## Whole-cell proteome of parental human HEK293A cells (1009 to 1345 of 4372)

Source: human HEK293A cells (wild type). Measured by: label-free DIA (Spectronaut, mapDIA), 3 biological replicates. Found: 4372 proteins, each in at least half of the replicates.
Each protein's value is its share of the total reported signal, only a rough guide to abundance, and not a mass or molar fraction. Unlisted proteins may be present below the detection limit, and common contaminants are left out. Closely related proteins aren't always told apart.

DNM2 (Dynamin-2): 200 ppm; MTPN (Myotrophin): 200 ppm; SDCBP (Syntenin-1): 200 ppm; ISYNA1 (Inositol-3-phosphate synthase 1): 200 ppm; ASS1 (Argininosuccinate synthase): 200 ppm; ABCE1 (ATP-binding cassette sub-family E member 1): 200 ppm; CUL4B (Cullin-4B): 200 ppm; CLIC4 (Chloride intracellular channel protein 4): 200 ppm; PRRC2A (Protein PRRC2A): 200 ppm; PBK (Lymphokine-activated killer T-cell-originated protein kinase): 200 ppm; HTRA2 (Serine protease HTRA2, mitochondrial): 200 ppm; DPYSL3 (Dihydropyrimidinase-related protein 3): 200 ppm; LMNB1 (Lamin-B1): 200 ppm; SEC22B (Vesicle-trafficking protein SEC22b): 200 ppm.
KHDRBS1 (KH domain-containing, RNA-binding, signal transduction-associated protein 1): 200 ppm; RFC5 (Replication factor C subunit 5): 200 ppm; SEC13 (Protein SEC13 homolog): 200 ppm; CTNNA1 (Catenin alpha-1): 200 ppm; TPD52 (Tumor protein D52): 200 ppm; MRPL50 (Large ribosomal subunit protein mL50): 200 ppm; SLC7A5 (Large neutral amino acids transporter small subunit 1): 200 ppm; MRPL24 (Large ribosomal subunit protein uL24m): 200 ppm; IGF2R (Cation-independent mannose-6-phosphate receptor): 200 ppm; SUGT1 (Protein SGT1 homolog): 200 ppm; LSM6 (U6 snRNA-associated Sm-like protein LSm6): 200 ppm; PRKAR1A (cAMP-dependent protein kinase type I-alpha regulatory subunit): 200 ppm; SPTAN1 (Spectrin alpha chain, non-erythrocytic 1): 200 ppm; ATP5MG (ATP synthase F(0) complex subunit g, mitochondrial): 200 ppm.
TM9SF4 (Transmembrane 9 superfamily member 4): 200 ppm; AAMDC (Mth938 domain-containing protein): 200 ppm; NOSIP (Nitric oxide synthase-interacting protein): 200 ppm; DDX47 (Probable ATP-dependent RNA helicase DDX47): 200 ppm; TXNL1 (Thioredoxin-like protein 1): 200 ppm; BDH2 (Dehydrogenase/reductase SDR family member 6): 200 ppm; HAGH (Hydroxyacylglutathione hydrolase, mitochondrial): 200 ppm; MYG1 (MYG1 exonuclease): 200 ppm; KARS1 (Lysine--tRNA ligase): 200 ppm; TTLL12 (Tubulin--tyrosine ligase-like protein 12): 200 ppm; NSF (Vesicle-fusing ATPase): 200 ppm; RHEB (GTP-binding protein Rheb): 200 ppm; GSR (Glutathione reductase, mitochondrial): 200 ppm; HNRNPUL2 (Heterogeneous nuclear ribonucleoprotein U-like protein 2): 200 ppm.
SEC63 (Translocation protein SEC63 homolog): 200 ppm; RAB5B (Ras-related protein Rab-5B): 200 ppm; BAG2 (BAG family molecular chaperone regulator 2): 200 ppm; GNL1 (Guanine nucleotide-binding protein-like 1): 200 ppm; EMC3 (ER membrane protein complex subunit 3): 200 ppm; GRB2 (Growth factor receptor-bound protein 2): 200 ppm; AP2M1 (AP-2 complex subunit mu): 200 ppm; VAPA (Vesicle-associated membrane protein-associated protein A): 190 ppm; ATP5ME (ATP synthase F(0) complex subunit e, mitochondrial): 190 ppm; RBM4 (RNA-binding protein 4): 190 ppm; IPO5 (Importin-5): 190 ppm; PYCR2 (Pyrroline-5-carboxylate reductase 2): 190 ppm; PRKDC (DNA-dependent protein kinase catalytic subunit): 190 ppm; DNMT1 (DNA (cytosine-5)-methyltransferase 1): 190 ppm.
NUMA1 (Nuclear mitotic apparatus protein 1): 190 ppm; ATP5PF (ATP synthase peripheral stalk subunit F6, mitochondrial): 190 ppm; TOP1 (DNA topoisomerase 1): 190 ppm; FKBP3 (Peptidyl-prolyl cis-trans isomerase FKBP3): 190 ppm; SBDS (Ribosome maturation protein SBDS): 190 ppm; ARHGAP1 (Rho GTPase-activating protein 1): 190 ppm; CARS1 (Cysteine--tRNA ligase, cytoplasmic): 190 ppm; ADSL (Adenylosuccinate lyase): 190 ppm; TTC1 (Tetratricopeptide repeat protein 1): 190 ppm; DNAJC8 (DnaJ homolog subfamily C member 8): 190 ppm; PAK1 (Serine/threonine-protein kinase PAK 1): 190 ppm; HUWE1 (E3 ubiquitin-protein ligase HUWE1): 190 ppm; MAVS (Mitochondrial antiviral-signaling protein): 190 ppm; GAPVD1 (GTPase-activating protein and VPS9 domain-containing protein 1): 190 ppm.
MTA2 (Metastasis-associated protein MTA2): 190 ppm; TFAM (Transcription factor A, mitochondrial): 190 ppm; CDC34 (Ubiquitin-conjugating enzyme E2 R1): 190 ppm; ISOC1 (Isochorismatase domain-containing protein 1): 190 ppm; EMC1 (ER membrane protein complex subunit 1): 190 ppm; NUP43 (Nucleoporin Nup43): 190 ppm; PYGL (Glycogen phosphorylase, liver form): 190 ppm; MANF (Mesencephalic astrocyte-derived neurotrophic factor): 190 ppm; CAPZA2 (F-actin-capping protein subunit alpha-2): 190 ppm; MOGS (Mannosyl-oligosaccharide glucosidase): 190 ppm; DERL1 (Derlin-1): 190 ppm; GRPEL1 (GrpE protein homolog 1, mitochondrial): 190 ppm; TIPRL (TIP41-like protein): 190 ppm; PACSIN3 (Protein kinase C and casein kinase substrate in neurons protein 3): 190 ppm.
NAT10 (RNA cytidine acetyltransferase): 190 ppm; ATP6V0D1 (V-type proton ATPase subunit d 1): 190 ppm; BYSL (Bystin): 190 ppm; SCRN1 (Secernin-1): 190 ppm; TFRC (Transferrin receptor protein 1): 190 ppm; DR1 (Protein Dr1): 190 ppm; XPNPEP1 (Xaa-Pro aminopeptidase 1): 190 ppm; RAB18 (Ras-related protein Rab-18): 190 ppm; AP2A1 (AP-2 complex subunit alpha-1): 180 ppm; CLUH (Clustered mitochondria protein homolog): 180 ppm; HSDL2 (Hydroxysteroid dehydrogenase-like protein 2): 180 ppm; PHF6 (PHD finger protein 6): 180 ppm; ATP5MK (ATP synthase F(0) complex subunit k, mitochondrial): 180 ppm; SYAP1 (Synapse-associated protein 1): 180 ppm.
PAFAH1B2 (Platelet-activating factor acetylhydrolase IB subunit alpha2): 180 ppm; GNL3 (Guanine nucleotide-binding protein-like 3): 180 ppm; NOLC1 (Nucleolar and coiled-body phosphoprotein 1): 180 ppm; IPO4 (Importin-4): 180 ppm; RPAP3 (RNA polymerase II-associated protein 3): 180 ppm; SNAPIN (SNARE-associated protein Snapin): 180 ppm; RPS27A (Ubiquitin-ribosomal protein eS31 fusion protein): 180 ppm; ADRM1 (Proteasomal ubiquitin receptor ADRM1): 180 ppm; RIC8A (Chaperone Ric-8A): 180 ppm; USP9X (Ubiquitin carboxyl-terminal hydrolase 9X): 180 ppm; SH3GL1 (Endophilin-A2): 180 ppm; TMX2 (Thioredoxin-related transmembrane protein 2): 180 ppm; ACADSB (Short/branched chain specific acyl-CoA dehydrogenase, mitochondrial): 180 ppm; GTF2F2 (General transcription factor IIF subunit 2): 180 ppm.
LYAR (Cell growth-regulating nucleolar protein): 180 ppm; PPP6R3 (Serine/threonine-protein phosphatase 6 regulatory subunit 3): 180 ppm; TRMT10C (tRNA methyltransferase 10 homolog C): 180 ppm; ABCB7 (Iron-sulfur clusters transporter ABCB7, mitochondrial): 180 ppm; EIF2B5 (Translation initiation factor eIF2B subunit epsilon): 180 ppm; FDXR (NADPH:adrenodoxin oxidoreductase, mitochondrial): 180 ppm; RAD21 (Double-strand-break repair protein rad21 homolog): 180 ppm; TMEM65 (Transmembrane protein 65): 180 ppm; PRPF4 (U4/U6 small nuclear ribonucleoprotein Prp4): 180 ppm; FAH (Fumarylacetoacetase): 180 ppm; TKT (Transketolase): 180 ppm; KIF2A (Kinesin-like protein KIF2A): 180 ppm; MTAP (S-methyl-5'-thioadenosine phosphorylase): 180 ppm; RBM10 (RNA-binding protein 10): 180 ppm.
SEC61B (Protein transport protein Sec61 subunit beta): 180 ppm; MRPS34 (Small ribosomal subunit protein mS34): 180 ppm; CKMT1A (Creatine kinase U-type, mitochondrial): 180 ppm; DNPH1 (5-hydroxymethyl-dUMP N-hydrolase): 180 ppm; CORO7 (Coronin-7): 180 ppm; UNG (Uracil-DNA glycosylase): 180 ppm; UBE2A (Ubiquitin-conjugating enzyme E2 A): 180 ppm; EML4 (Echinoderm microtubule-associated protein-like 4): 180 ppm; SEC31A (Protein transport protein Sec31A): 180 ppm; CALU (Calumenin): 180 ppm; COPZ1 (Coatomer subunit zeta-1): 180 ppm; PFDN4 (Prefoldin subunit 4): 180 ppm; NOP56 (Nucleolar protein 56): 180 ppm; ARFIP1 (Arfaptin-1): 180 ppm.
PRPF31 (U4/U6 small nuclear ribonucleoprotein Prp31): 180 ppm; ZNRD2 (Protein ZNRD2): 180 ppm; DPYSL5 (Dihydropyrimidinase-related protein 5): 180 ppm; HGH1 (Protein HGH1 homolog): 180 ppm; SLC25A24 (Mitochondrial adenyl nucleotide antiporter SLC25A24): 180 ppm; RAB6A (Ras-related protein Rab-6A): 180 ppm; MOV10 (Helicase MOV-10): 180 ppm; LLGL1 (Lethal(2) giant larvae protein homolog 1): 180 ppm; CSTF3 (Cleavage stimulation factor subunit 3): 170 ppm; GNA11 (Guanine nucleotide-binding protein subunit alpha-11): 170 ppm; NIPSNAP3A (Protein NipSnap homolog 3A): 170 ppm; DARS2 (Aspartate--tRNA ligase, mitochondrial): 170 ppm; CFL2 (Cofilin-2): 170 ppm; PFDN1 (Prefoldin subunit 1): 170 ppm.
XRN2 (5'-3' exoribonuclease 2): 170 ppm; KLC1 (Kinesin light chain 1): 170 ppm; MRPL45 (Large ribosomal subunit protein mL45): 170 ppm; PTCD3 (Small ribosomal subunit protein mS39): 170 ppm; EXOSC6 (Exosome complex component MTR3): 170 ppm; EPB41L2 (Band 4.1-like protein 2): 170 ppm; GCN1 (Stalled ribosome sensor GCN1): 170 ppm; MRI1 (Methylthioribose-1-phosphate isomerase): 170 ppm; PPP1CB (Serine/threonine-protein phosphatase PP1-beta catalytic subunit): 170 ppm; PBDC1 (Protein PBDC1): 170 ppm; MRPS23 (Small ribosomal subunit protein mS23): 170 ppm; IDH2 (Isocitrate dehydrogenase [NADP], mitochondrial): 170 ppm; PEA15 (Astrocytic phosphoprotein PEA-15): 170 ppm; UBAP2L (Ubiquitin-associated protein 2-like): 170 ppm.
MAPK3 (Mitogen-activated protein kinase 3): 170 ppm; GPRC5A (Retinoic acid-induced protein 3): 170 ppm; ADK (Adenosine kinase): 170 ppm; POLR2E (DNA-directed RNA polymerases I, II, and III subunit RPABC1): 170 ppm; UCHL5 (Ubiquitin carboxyl-terminal hydrolase isozyme L5): 170 ppm; TMCO1 (Calcium load-activated calcium channel): 170 ppm; DPY30 (Protein dpy-30 homolog): 170 ppm; PRRC2C (Protein PRRC2C): 170 ppm; SCARB2 (Lysosome membrane protein 2): 170 ppm; PYM1 (Partner of Y14 and mago): 170 ppm; PSMD10 (26S proteasome non-ATPase regulatory subunit 10): 170 ppm; CSRP1 (Cysteine and glycine-rich protein 1): 170 ppm; NRDC (Nardilysin): 170 ppm; RANBP3 (Ran-binding protein 3): 170 ppm.
OSGEP (tRNA N6-adenosine threonylcarbamoyltransferase): 170 ppm; TBC1D15 (TBC1 domain family member 15): 170 ppm; LARP1 (La-related protein 1): 170 ppm; WASF2 (Actin-binding protein WASF2): 170 ppm; NAE1 (NEDD8-activating enzyme E1 regulatory subunit): 170 ppm; MRPL49 (Large ribosomal subunit protein mL49): 170 ppm; FKBP5 (Peptidyl-prolyl cis-trans isomerase FKBP5): 170 ppm; DDRGK1 (DDRGK domain-containing protein 1): 170 ppm; TXLNA (Alpha-taxilin): 170 ppm; NPC2 (NPC intracellular cholesterol transporter 2): 170 ppm; PSMD4 (26S proteasome non-ATPase regulatory subunit 4): 170 ppm; TRIM25 (E3 ubiquitin/ISG15 ligase TRIM25): 170 ppm; PDXP (Chronophin): 170 ppm; SPCS3 (Signal peptidase complex subunit 3): 170 ppm.
TRIP6 (Thyroid receptor-interacting protein 6): 170 ppm; SEPTIN11 (Septin-11): 170 ppm; IDE (Insulin-degrading enzyme): 170 ppm; IKBIP (Inhibitor of nuclear factor kappa-B kinase-interacting protein): 170 ppm; GYS1 (Glycogen [starch] synthase, muscle): 170 ppm; EXOSC2 (Exosome complex component RRP4): 160 ppm; SF3B6 (Splicing factor 3B subunit 6): 160 ppm; TP53 (Cellular tumor antigen p53): 160 ppm; LARP4 (La-related protein 4): 160 ppm; SH3GLB2 (Endophilin-B2): 160 ppm; CTNNBL1 (Beta-catenin-like protein 1): 160 ppm; DHCR24 (Delta(24)-sterol reductase): 160 ppm; CLPTM1L (Lipid scramblase CLPTM1L): 160 ppm; NHERF1 (Na(+)/H(+) exchange regulatory cofactor NHE-RF1): 160 ppm.
HECTD1 (E3 ubiquitin-protein ligase HECTD1): 160 ppm; HAT1 (Histone acetyltransferase type B catalytic subunit): 160 ppm; PSMD2 (26S proteasome non-ATPase regulatory subunit 2): 160 ppm; TKFC (Triokinase/FMN cyclase): 160 ppm; MYH10 (Myosin-10): 160 ppm; MRPS22 (Small ribosomal subunit protein mS22): 160 ppm; PTRHD1 (Putative peptidyl-tRNA hydrolase PTRHD1): 160 ppm; ILVBL (2-hydroxyacyl-CoA lyase 2): 160 ppm; EMG1 (Ribosomal RNA small subunit methyltransferase NEP1): 160 ppm; ENAH (Protein enabled homolog): 160 ppm; PKN1 (Serine/threonine-protein kinase N1): 160 ppm; ARL1 (ADP-ribosylation factor-like protein 1): 160 ppm; FLYWCH2 (FLYWCH family member 2): 160 ppm; TMTC3 (Protein O-mannosyl-transferase TMTC3): 160 ppm.
MCCC2 (Methylcrotonoyl-CoA carboxylase beta chain, mitochondrial): 160 ppm; ABCF2 (ATP-binding cassette sub-family F member 2): 160 ppm; GRHPR (Glyoxylate reductase/hydroxypyruvate reductase): 160 ppm; UNC45A (Protein unc-45 homolog A): 160 ppm; TFG (Protein TFG): 160 ppm; ATP6V0A1 (V-type proton ATPase 116 kDa subunit a 1): 160 ppm; PSPH (Phosphoserine phosphatase): 160 ppm; COASY (Bifunctional coenzyme A synthase): 160 ppm; IDH1 (Isocitrate dehydrogenase [NADP] cytoplasmic): 160 ppm; MYDGF (Myeloid-derived growth factor): 160 ppm; ERGIC3 (Endoplasmic reticulum-Golgi intermediate compartment protein 3): 160 ppm; IGBP1 (Immunoglobulin-binding protein 1): 160 ppm; ENOPH1 (Enolase-phosphatase E1): 160 ppm; LANCL1 (Glutathione S-transferase LANCL1): 160 ppm.
CNOT2 (CCR4-NOT transcription complex subunit 2): 160 ppm; PSMG1 (Proteasome assembly chaperone 1): 160 ppm; NIPSNAP2 (Protein NipSnap homolog 2): 160 ppm; LAMTOR1 (Ragulator complex protein LAMTOR1): 160 ppm; USP10 (Ubiquitin carboxyl-terminal hydrolase 10): 160 ppm; TPP1 (Tripeptidyl-peptidase 1): 160 ppm; KYAT3 (Kynurenine--oxoglutarate transaminase 3): 160 ppm; AGK (Acylglycerol kinase, mitochondrial): 160 ppm; PTPN11 (Tyrosine-protein phosphatase non-receptor type 11): 160 ppm; SWAP70 (Switch-associated protein 70): 160 ppm; SCFD1 (Sec1 family domain-containing protein 1): 160 ppm; GIGYF2 (GRB10-interacting GYF protein 2): 160 ppm; PMM2 (Phosphomannomutase 2): 160 ppm; SEC24C (Protein transport protein Sec24C): 160 ppm.
TXNDC12 (Thioredoxin domain-containing protein 12): 160 ppm; PDK3 ([Pyruvate dehydrogenase (acetyl-transferring)] kinase isozyme 3, mitochondrial): 160 ppm; YTHDF2 (YTH domain-containing family protein 2): 160 ppm; PNPO (Pyridoxine-5'-phosphate oxidase): 160 ppm; KPNA1 (Importin subunit alpha-5): 160 ppm; HDHD5 (Haloacid dehalogenase-like hydrolase domain-containing 5): 160 ppm; POP1 (Ribonucleases P/MRP protein subunit POP1): 160 ppm; CLPP (ATP-dependent Clp protease proteolytic subunit, mitochondrial): 160 ppm; SEC23B (Protein transport protein Sec23B): 160 ppm; ARIH1 (E3 ubiquitin-protein ligase ARIH1): 160 ppm; PABPN1 (Polyadenylate-binding protein 2): 160 ppm; NDUFA5 (NADH dehydrogenase [ubiquinone] 1 alpha subcomplex subunit 5): 160 ppm; COLGALT1 (Procollagen galactosyltransferase 1): 160 ppm; URM1 (Ubiquitin-related modifier 1): 160 ppm.
RNASEH2C (Ribonuclease H2 subunit C): 160 ppm; AAMP (Angio-associated migratory cell protein): 160 ppm; OXSR1 (Serine/threonine-protein kinase OSR1): 160 ppm; PYCR3 (Pyrroline-5-carboxylate reductase 3): 160 ppm; UCK2 (Uridine-cytidine kinase 2): 160 ppm; UBLCP1 (Ubiquitin-like domain-containing CTD phosphatase 1): 160 ppm; GFPT1 (Glutamine--fructose-6-phosphate aminotransferase [isomerizing] 1): 160 ppm; SMARCC2 (SWI/SNF complex subunit SMARCC2): 160 ppm; TMEM43 (Transmembrane protein 43): 150 ppm; LTV1 (Protein LTV1 homolog): 150 ppm; ATPAF1 (ATP synthase mitochondrial F1 complex assembly factor 1): 150 ppm; ZNF326 (DBIRD complex subunit ZNF326): 150 ppm; NHLRC2 (NHL repeat-containing protein 2): 150 ppm; NCKAP1 (Nck-associated protein 1): 150 ppm.
FLNB (Filamin-B): 150 ppm; IPO8 (Importin-8): 150 ppm; YME1L1 (ATP-dependent zinc metalloprotease YME1L1): 150 ppm; ABHD10 (Palmitoyl-protein thioesterase ABHD10, mitochondrial): 150 ppm; CHMP2A (Charged multivesicular body protein 2a): 150 ppm; CSTF2 (Cleavage stimulation factor subunit 2): 150 ppm; HIBADH (3-hydroxyisobutyrate dehydrogenase, mitochondrial): 150 ppm; LAP3 (Cytosol aminopeptidase): 150 ppm; SF3B3 (Splicing factor 3B subunit 3): 150 ppm; PALLD (Palladin): 150 ppm; PPIH (Peptidyl-prolyl cis-trans isomerase H): 150 ppm; SNX12 (Sorting nexin-12): 150 ppm; PDS5A (Sister chromatid cohesion protein PDS5 homolog A): 150 ppm; GLS (Glutaminase kidney isoform, mitochondrial): 150 ppm.
SURF6 (Surfeit locus protein 6): 150 ppm; TPT1 (Translationally-controlled tumor protein): 150 ppm; CTSB (Cathepsin B): 150 ppm; COPE (Coatomer subunit epsilon): 150 ppm; BLVRB (Flavin reductase (NADPH)): 150 ppm; UBE2R2 (Ubiquitin-conjugating enzyme E2 R2): 150 ppm; TOMM40 (Mitochondrial import receptor subunit TOM40 homolog): 150 ppm; PEPD (Xaa-Pro dipeptidase): 150 ppm; FAM3C (Protein FAM3C): 150 ppm; MRPS26 (Small ribosomal subunit protein mS26): 150 ppm; GNB2 (Guanine nucleotide-binding protein G(I)/G(S)/G(T) subunit beta-2): 150 ppm; COPS5 (COP9 signalosome complex subunit 5): 150 ppm; RFC4 (Replication factor C subunit 4): 150 ppm; MRPL17 (Large ribosomal subunit protein bL17m): 150 ppm.
CLPB (Mitochondrial disaggregase): 150 ppm; PRKAA1 (5'-AMP-activated protein kinase catalytic subunit alpha-1): 150 ppm; MBD3 (Methyl-CpG-binding domain protein 3): 150 ppm; POLD1 (DNA polymerase delta catalytic subunit): 150 ppm; PPIL1 (Peptidyl-prolyl cis-trans isomerase-like 1): 150 ppm; EXOSC5 (Exosome complex component RRP46): 150 ppm; UGP2 (UTP--glucose-1-phosphate uridylyltransferase): 150 ppm; GNPDA1 (Glucosamine-6-phosphate deaminase 1): 150 ppm; ALCAM (CD166 antigen): 150 ppm; GOLT1B (Vesicle transport protein GOT1B): 150 ppm; PACSIN2 (Protein kinase C and casein kinase substrate in neurons protein 2): 150 ppm; COTL1 (Coactosin-like protein): 150 ppm; SRSF7 (Serine/arginine-rich splicing factor 7): 150 ppm; GNAI2 (Guanine nucleotide-binding protein G(i) subunit alpha-2): 150 ppm.
SART3 (Spliceosome associated factor 3, U4/U6 recycling protein): 150 ppm; ACADVL (Very long-chain specific acyl-CoA dehydrogenase, mitochondrial): 150 ppm; UFM1 (Ubiquitin-fold modifier 1): 150 ppm; TIGAR (Fructose-2,6-bisphosphatase TIGAR): 150 ppm; MPG (DNA-3-methyladenine glycosylase): 150 ppm; SUCLA2 (Succinate--CoA ligase [ADP-forming] subunit beta, mitochondrial): 150 ppm; LCLAT1 (Lysocardiolipin acyltransferase 1): 150 ppm; RNASEH2B (Ribonuclease H2 subunit B): 150 ppm; ZC3HAV1 (Zinc finger CCCH-type antiviral protein 1): 150 ppm; ACSL3 (Fatty acid CoA ligase Acsl3): 150 ppm; KTN1 (Kinectin): 150 ppm; CPPED1 (Serine/threonine-protein phosphatase CPPED1): 150 ppm; AP1M1 (AP-1 complex subunit mu-1): 150 ppm; MRPS9 (Small ribosomal subunit protein uS9m): 150 ppm.
FLOT2 (Flotillin-2): 150 ppm.